# Ppp2r5a (Serine/threonine-protein phosphatase 2A 56 kDa regulatory subunit) in Rattus norvegicus

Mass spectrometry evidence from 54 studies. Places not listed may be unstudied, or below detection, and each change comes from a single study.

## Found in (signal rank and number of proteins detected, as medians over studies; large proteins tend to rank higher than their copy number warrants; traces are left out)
primitive heart tube — no. 1100 of 7100 (1 study)
left ventricle — no. 980 of 5400 (1 study)
right ventricle — no. 1000 of 5300 (1 study)
left atrium — no. 1100 of 5600 (1 study)
right atrium — no. 1200 of 5700 (1 study)
heart left ventricle — no. 930 of 3300 (4 studies, 760 to 1500)
heart — no. 1200 of 4400 (7 studies, 640 to 1600)
thymus — no. 1400 of 3800 (1 study)
lung — no. 2000 of 7600 (2 studies, 1700 to 2200)
skeletal muscle — no. 1400 of 3400 (1 study)
cultured neuronal cells — no. 1900 of 6300 (1 study)
kidney — no. 2600 of 7300 (3 studies, 2300 to 3200)
heart primordium — no. 2600 of 7200 (1 study)
brain — no. 2400 of 6100 (2 studies, 1800 to 3000)
cardiomyocytes — no. 2000 of 4000 (3 studies, 2000 to 2400)
PC12 cells — no. 2000 of 3700 (2 studies, 1500 to 2500)
cardiomyocyte-neuron co-culture — no. 1700 of 2500 (1 study)
liver — no. 2200 of 3900 (6 studies, 1800 to 2800)
medial prefrontal cortex — no. 2300 of 4500 (1 study)
INS-1E cells — no. 3700 of 10000 (1 study)
cerebellar white matter — no. 2600 of 4900 (1 study)
NR8383 cells — no. 3000 of 6000 (1 study)
INS-1 cells — no. 2800 of 5000 (1 study)
hippocampus — no. 3000 of 5600 (5 studies, 2700 to 3600)
frontal cortex — no. 3100 of 5800 (2 studies, 2900 to 3200)
cerebellum molecular layer — no. 3100 of 5100 (1 study)
atrial cardiomyocytes — no. 2800 of 4400 (1 study)
glomerulus — no. 3400 of 6200 (1 study)
neurointermediate lobe of pituitary — no. 3800 of 7400 (2 studies, 3300 to 4400)
spinal cord — no. 3700 of 6700 (2 studies, 2900 to 4500)
trigeminal ganglion — no. 3300 of 4800 (1 study)
kidney tubules — no. 3800 of 5900 (1 study)

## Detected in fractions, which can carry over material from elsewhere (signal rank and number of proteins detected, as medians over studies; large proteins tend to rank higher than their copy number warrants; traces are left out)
INS-1E cells, cytoplasm — no. 2000 of 6800 (1 study)

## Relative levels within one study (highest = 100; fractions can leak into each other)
skeletal muscle 100, lung 57, kidney 47, testis 22
fractions of INS-1E cells: cytoplasm 100, nucleus 53, whole 44, membranes 15

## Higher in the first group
thapsigargin 200 nM (24 h) vs untreated, in rat INS-1E insulinoma cells: 2.8x (n=2)
7-day myotubes vs undifferentiated myoblasts, in membrane-enriched fraction of rat L6 myoblast cell line differentiated into myotubes: 1.4x (n=3)

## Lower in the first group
angiotumoroid (tumor cells plus microvascular fragments) vs microvascular fragment spheroid, in angiotumoroids of primary rat breast tumor cells co-cultured with adipose-derived microvascular fragments in low-attachment culture vs spheroids of rat adipose-derived microvascular fragments grown in low-attachment culture: 1.9x (n=4)
Tbx18 transduction vs GFP transduction, in neonatal rat ventricular myocytes in culture: 1.7x (n=5)

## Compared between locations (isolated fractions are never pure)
cardiac fibroblasts vs cardiomyocytes, in Rattus norvegicus: 2.1x lower (n=3)
defect callus with scaffold vs contralateral bone, diabetic rats, 21 days, in femoral bone tissue of rats: 2x lower (n=4)
cytoplasm vs total lysate, in Rattus norvegicus INS-1E cells: 1.7x higher (n=3)
membrane fraction vs total lysate, in Rattus norvegicus INS-1E cells: 3.6x lower (n=3)
leg muscle vs kidney, in Rattus norvegicus: 2.3x higher (n=4)
testis vs kidney, in Rattus norvegicus: 2.2x lower (n=4)

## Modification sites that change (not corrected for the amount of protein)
S38 phosphorylation (D3ZDI7): TPA vs untreated, in differentiated rat L6 myotubes: 6.6x higher (n=3)
S41 phosphorylation (D3ZDI7): DNP vs untreated, in differentiated rat L6 myotubes: 2x lower (n=4)
S41 phosphorylation (D3ZDI7): heat stress vs untreated, in differentiated rat L6 myotubes: 3x lower (n=4)
S42 phosphorylation (D3ZDI7): DNP vs untreated, in differentiated rat L6 myotubes: 1.7x lower (n=4)
S42 phosphorylation (D3ZDI7): aripiprazole vs untreated, in differentiated rat L6 myotubes: 1.9x lower (n=4)
S42 phosphorylation (D3ZDI7): hyperosmotic stress vs untreated, in differentiated rat L6 myotubes: 3.1x lower (n=3)
S49 phosphorylation (D3ZDI7): thapsigargin vs untreated, in differentiated rat L6 myotubes: 2x higher (n=4)